== uba4 – Adenylyltransferase and sulfurtransferase uba4, Chaetomium thermophilum ==

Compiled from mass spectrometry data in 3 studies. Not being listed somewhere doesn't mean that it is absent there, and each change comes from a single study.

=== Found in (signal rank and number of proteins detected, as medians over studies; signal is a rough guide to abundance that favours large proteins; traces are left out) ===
- mycelium; rank 1500 of 3700 (1 study)
- cultured cells; rank 2400 of 5000 (1 study)

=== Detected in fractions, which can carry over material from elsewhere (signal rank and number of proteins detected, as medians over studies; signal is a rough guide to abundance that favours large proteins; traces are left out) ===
- cultured cells, high-molecular-weight SEC fractions; rank 760 of 3000 (1 study)